# FAHD1 (Oxaloacetate tautomerase FAHD1, mitochondrial) in Arabidopsis thaliana

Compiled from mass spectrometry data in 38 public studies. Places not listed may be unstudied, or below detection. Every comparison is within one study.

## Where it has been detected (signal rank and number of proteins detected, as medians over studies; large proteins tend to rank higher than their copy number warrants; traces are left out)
seed	rank 820 of 7800 (1 study)
cell suspension culture	rank 710 of 4800 (1 study)
root	rank 1300 of 6600 (5 studies, 910 to 1700)
dry seed	rank 910 of 2800 (1 study)
seedling	rank 1900 of 5100 (10 studies, middle half 1600 to 2100)
shoot	rank 2000 of 5200 (4 studies, 480 to 2200)
rosette	rank 1800 of 4000 (2 studies, 1400 to 2200)
leaf epidermis (Arabidopsis thaliana with Fusarium graminearum)	rank 1800 of 3600 (1 study)
cultured cells	rank 2100 of 5100 (2 studies, 1500 to 2700)
whole plant	rank 2100 of 4900 (3 studies, 1700 to 2500)
leaf	rank 1800 of 3100 (7 studies, 1300 to 2300)
leaf epidermis	rank 2000 of 3700 (1 study)

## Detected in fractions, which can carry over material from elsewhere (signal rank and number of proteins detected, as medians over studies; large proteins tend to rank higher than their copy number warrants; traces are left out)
seed, monosomes	rank 880 of 6300 (1 study)
cell suspension culture, soluble fraction	rank 900 of 6000 (1 study)
leaf apoplast, apoplastic fluid (Arabidopsis thaliana with Albugo laibachii)	rank 580 of 2000 (1 study)

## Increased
imbibed (48 h) vs after-ripened seeds, monosomal fraction — seeds of Arabidopsis thaliana accession Cvi-0 — 2.8× (n=3)
Cvi-0 vs Col-0, imbibed seeds, monosomal fraction — seeds of Arabidopsis thaliana accession Cvi-0 vs seeds of Arabidopsis thaliana accession Col-0 — 3.6× (n=3)
carbon starvation vs control with carbon, in atg5 knockout — Arabidopsis thaliana plants — 1.7× (n=4)
carbon starvation vs control with carbon, in atg7 knockout — Arabidopsis thaliana plants — 1.9× (n=4)
carbon starvation vs control with carbon, in atg8 nine-gene mutant — Arabidopsis thaliana plants — 2× (n=4)

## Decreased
phosphite vs phosphate-starved — Arabidopsis thaliana suspension cell cultures — 1.6× (n=4)
10 mM KNO3 vs 1 mM KNO3, in anac mutant — roots of 11-day-old Arabidopsis thaliana seedlings — 2.3× (n=3)

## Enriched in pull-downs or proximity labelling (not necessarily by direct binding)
IMTACT affinity-purified vs crude mitochondrial fraction, flower buds — mitochondria from flower buds of Arabidopsis thaliana expressing the IMTACT construct — 1.9× (n=4)
MTF BirA mitochondrial pull-down vs wild-type control pull-down — streptavidin pull-downs of mitochondria from Arabidopsis thaliana root cell cultures — 3.1× (n=3)
mRACE pull-down of MTF-labelled mitochondria vs wild-type negative control, root cultures — mRACE affinity purifications from Arabidopsis thaliana root cultures — 4× (n=3)